Title: Mus musculus H2rsp, HAI-2 related small peptide [Q8K403]

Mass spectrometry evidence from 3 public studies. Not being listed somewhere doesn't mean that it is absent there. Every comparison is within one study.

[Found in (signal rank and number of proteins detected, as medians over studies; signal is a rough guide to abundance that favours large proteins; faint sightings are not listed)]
• AML12 cells | #1200 of 3700 (1 study)
• lung fibroblasts | #4800 of 7100 (1 study)

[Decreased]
• mouse embryonic stem cell-derived gastruloids | 48 h vs 0 h | quantified only in 0 h (n=3)
• mouse embryonic stem cell-derived gastruloids | 72 h vs 0 h | quantified only in 0 h (n=3)
• mouse embryonic stem cell-derived gastruloids | 96 h vs 0 h | quantified only in 0 h (n=3)
• mouse embryonic stem cell-derived gastruloids | 120 h vs 0 h | quantified only in 0 h (n=3)